## Mus musculus High mobility group protein 2-like 1 (Hmgxb4)

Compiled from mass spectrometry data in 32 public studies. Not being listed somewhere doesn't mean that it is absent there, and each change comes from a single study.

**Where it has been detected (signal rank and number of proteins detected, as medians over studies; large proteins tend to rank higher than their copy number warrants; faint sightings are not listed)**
- MIN6 cells: rank 2900 of 8300 (1 study)
- naive CD8+ T cells: rank 2700 of 4300 (1 study)
- CGR8 cells: rank 3400 of 6000 (1 study)
- microglia: rank 3700 of 7000 (1 study)
- CD4+ T cells: rank 3800 of 7100 (2 studies, 2700 to 4900)
- embryonic stem cells: rank 3500 of 5900 (6 studies, 1900 to 4300)
- CD8+ T cells: rank 4000 of 6800 (1 study)
- Th2 cells: rank 4200 of 7200 (1 study)
- pluripotent stem cells: rank 4200 of 7000 (1 study)
- kidney: rank 4300 of 6800 (1 study)
- activated B cells: rank 4600 of 7800 (2 studies, 4500 to 4800)
- hepatoma cells: rank 5100 of 8600 (1 study)
- blood progenitor cells: rank 5300 of 8300 (1 study)
- cortical neurons: rank 6000 of 8600 (1 study)

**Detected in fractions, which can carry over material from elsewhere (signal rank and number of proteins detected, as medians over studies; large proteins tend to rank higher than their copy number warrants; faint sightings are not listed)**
- embryonic stem cells, chromatin: rank 1600 of 6100 (2 studies, 1200 to 2000)

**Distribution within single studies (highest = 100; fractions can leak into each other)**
- microglia 100, BV-2 cells 9

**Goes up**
- Myc knockout vs control, in splenic follicular B cells from mice, sorted and activated in culture with anti-IgM and IL-4 for 24 h: 2.2x (n=3)
- MYCi361 vs untreated, both activated, in primary B cells from mouse lymph nodes: 1.8x (n=3)
- FOXK1 overexpression vs empty vector, non-stimulated, in primary CD4+ T cells from mice transduced with a Foxk1 vector vs primary CD4+ T cells from mice transduced with an empty vector: 1.8x (n=4)
- 24 h of epiblast-like cell induction vs untreated, in mouse embryonic stem cells (E14TG2a) differentiated towards epiblast-like cells: 1.7x (n=4)
- 72 h of epiblast-like cell induction vs untreated, in mouse embryonic stem cells (E14TG2a) differentiated towards epiblast-like cells: 1.5x (n=4)
- serum/LIF steady state vs 2iL ground state, in mouse E14Tg2a embryonic stem cells: quantified only in SL steady state (n=3)
- 2iL to serum/LIF for 7 days vs 2iL, in mouse E14Tg2a embryonic stem cells: quantified only in SL day 7 (n=3)

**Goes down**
- activated vs naive, in primary B cells from mouse lymph nodes: 2.3x (n=3)
- anti-IgM + anti-CD40 (40 h) vs naive, in B cells purified from lymph nodes of adult C57BL/6 mice: 2.6x (n=3)
- anti-IgM + anti-CD40 + IL-4 (40 h) vs naive, in B cells purified from lymph nodes of adult C57BL/6 mice: 2.4x (n=3)
- anti-IgM + IL-4 (40 h) vs naive, in B cells purified from lymph nodes of adult C57BL/6 mice: 6.4x (n=3)
- mTOR inhibitor (5 days) vs normal E4.5, in single pre-implantation mouse embryos: quantified only in E4.5 normal (n=4)

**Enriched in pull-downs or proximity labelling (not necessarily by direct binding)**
- TAF3 reader-BASU pull-down vs nuclear BASU alone, in streptavidin pull-downs of nuclear lysates from mouse embryonic stem cells expressing BASU-tagged constructs: quantified only in TAF3 reader (n=4)
- Smarca5-FLAG pull-down vs untagged wild-type control pull-down, in anti-FLAG pull-downs from nuclear lysates of mouse embryonic stem cells: 20x (n=3)

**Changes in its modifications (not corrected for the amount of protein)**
- S102 and/or S105 phosphorylation (Q80Y32): JAK2 V617F vs wild-type JAK2, both untreated, in mouse Ba/F3 pro-B cells expressing JAK2: quantified only in V617F untreated (n=4)
- S118 phosphorylation (Q80Y32): etoposide (0.5 µM, 4 h) vs untreated, in mouse embryonic stem cells grown in SILAC medium: 4.7x lower (n=2)
- S485 phosphorylation (UID104928): 0.1 Gy X-rays vs unirradiated, 24 h after irradiation, in mouse IB10 embryonic stem cells: 1.8x higher (n=6)
- S490 phosphorylation (Q80Y32): BCNU and auranofin (2 h) vs untreated, both stimulated with insulin, in 3T3-L1 adipocytes differentiated in culture from fibroblasts: 1.7x higher (n=4)
- S490 phosphorylation (Q80Y32): insulin stimulation vs no insulin, both untreated, in 3T3-L1 adipocytes differentiated in culture from fibroblasts: 2.9x higher (n=4)
- S490 phosphorylation (Q80Y32): insulin (100 nM, 10 min) vs no insulin, in control cells, in mouse 3T3-L1 adipocytes differentiated in culture: 5x higher (n=6)
- S490 phosphorylation (Q80Y32): insulin (100 nM, 10 min) vs no insulin, in dexamethasone-treated cells, in mouse 3T3-L1 adipocytes differentiated in culture: 4.8x higher (n=4)
- S490 phosphorylation (Q80Y32): insulin (100 nM, 10 min) vs no insulin, in MPQ-treated cells, in mouse 3T3-L1 adipocytes differentiated in culture: 3.7x higher (n=4)
- S490 phosphorylation (Q80Y32): chronic insulin vs untreated, both insulin-stimulated, in mouse 3T3-L1 adipocytes differentiated in culture: 4.2x lower (n=4)
- S490 phosphorylation (Q80Y32): antimycin A vs untreated, both insulin-stimulated, in mouse 3T3-L1 adipocytes differentiated in culture: 1.9x lower (n=4)
- S490 phosphorylation (Q80Y32): ruxolitinib and EPO vs EPO alone, wild-type JAK2, in mouse Ba/F3 pro-B cells expressing JAK2: 1.8x lower (n=4)
- S490 phosphorylation (Q80Y32): quizartinib (24 h) vs untreated, in mouse Ba/F3 cells expressing FLT3-ITD with the insertion in the juxtamembrane domain: 2.2x lower (n=4)
- S495 phosphorylation (Q80Y32): JAK2 V617F vs wild-type JAK2, both untreated, in mouse Ba/F3 pro-B cells expressing JAK2: 1.5x higher (n=4)
- S495 and/or S505 phosphorylation (Q80Y32): MEK inhibitor vs DMSO, in mouse Ba/F3 pro-B cells expressing JAK2 V617F: quantified only in MEK inhibitor (n=4)
- S505 phosphorylation (Q80Y32): JAK2 V617F vs wild-type JAK2, both untreated, in mouse Ba/F3 pro-B cells expressing JAK2: 1.7x higher (n=4)